# Escherichia coli trmJ, tRNA (cytidine/uridine-2'-O-)-methyltransferase TrmJ

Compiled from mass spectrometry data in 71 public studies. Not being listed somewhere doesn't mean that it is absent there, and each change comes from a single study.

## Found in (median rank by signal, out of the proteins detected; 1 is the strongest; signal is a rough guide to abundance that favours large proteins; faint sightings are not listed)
• cultured cells (Escherichia coli with Eggerthella lenta)	no. 400 of 1300 (1 study)
• cultured cells (Escherichia coli with Escherichia virus T7)	no. 700 of 2700 (1 study)
• adhered cells	no. 460 of 1000 (1 study)
• cultured cells (Escherichia coli with Escherichia phage hildybeyeler)	no. 760 of 2400 (1 study)
• cultured cells	no. 690 of 1700 (60 studies, middle half 530 to 770)
• cultured cells (Escherichia coli with Piromyces finnis)	no. 690 of 1600 (1 study)
• biofilm	no. 970 of 2100 (2 studies, 850 to 1100)

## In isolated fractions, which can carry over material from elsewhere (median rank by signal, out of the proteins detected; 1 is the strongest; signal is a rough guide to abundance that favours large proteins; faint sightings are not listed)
• cultured cells, 40S particles	no. 240 of 1000 (1 study)
• cultured cells, membrane vesicles	no. 350 of 1500 (1 study)
• cultured cells, membrane vesicles, gradient fraction 10	no. 310 of 1100 (1 study)
• cultured cells, 20S particles	no. 320 of 1100 (1 study)
• cultured cells, membrane vesicles, gradient fraction 8	no. 420 of 2000 (1 study)
• cultured cells, soluble fraction	no. 540 of 2100 (1 study)
• cultured cells, membrane vesicles, gradient fraction 7	no. 530 of 2000 (1 study)
• cultured cells, membrane vesicles, gradient fraction 11	no. 560 of 1900 (1 study)
• cultured cells, protein aggregates	no. 660 of 2400 (1 study)
• cultured cells, insoluble fraction	no. 650 of 2200 (1 study)

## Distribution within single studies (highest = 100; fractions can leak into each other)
• fractions of cultured cells: membrane vesicles, gradient fraction 8 100, membrane vesicles 98, membrane vesicles, gradient fraction 10 77, membrane vesicles, gradient fraction 7 77, down to membrane vesicles, gradient fraction 3 47

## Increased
• nitroxoline-resistant mutant M7 vs wild type — Escherichia coli ATCC 25922 grown to early stationary phase in Mueller-Hinton broth — 1.7× (n=4)
• glucose plus casamino acids vs glucose only, strain LY177 — Escherichia coli cells grown in M9 minimal medium — 1.6× (n=3)
• EPEC-1 TirAA infection (2 h) vs uninfected — human SNU-C5 colorectal cancer cells — 25× (n=2)

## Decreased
• early stationary phase vs exponential phase — OOPS interphase (protein-RNA adducts) from UV-cross-linked Escherichia coli K-12 DH5α cells grown in M9LB medium — 1.5× (n=3)
• evolved K4Me1 vs K4e parental strain — engineered formatotrophic Escherichia coli K4 strains — 1.7× (n=3)
• 0.05 mM IPTG vs no IPTG, phaB plasmid — engineered E. coli strain MX203 cultures — 1.9× (n=3)

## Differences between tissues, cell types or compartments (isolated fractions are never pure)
• Tris/Triton X-100-soluble fraction vs Tris-soluble fraction — Escherichia coli K-12 MG1655 cells grown in LB to early stationary phase — quantified only in Tris-soluble (n=3)
• outer membrane vesicles vs parent whole bacteria — Escherichia coli cultured cells — quantified only in OMVs (n=3)